== rps2, Small ribosomal subunit protein uS2c in Phaeodactylum tricornutum [A0T0E0] ==

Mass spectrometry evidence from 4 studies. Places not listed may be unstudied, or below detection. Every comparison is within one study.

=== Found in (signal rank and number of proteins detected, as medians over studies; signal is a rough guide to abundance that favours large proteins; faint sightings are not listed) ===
- cultured cells (Phaeodactylum tricornutum with Rhodophyticola sp.)  no. 320 of 4600 (1 study)
- cultured cells (Phaeodactylum tricornutum with Marinobacter sp.)  no. 380 of 4300 (1 study)
- cultured cells  no. 410 of 3100 (4 studies, 260 to 480)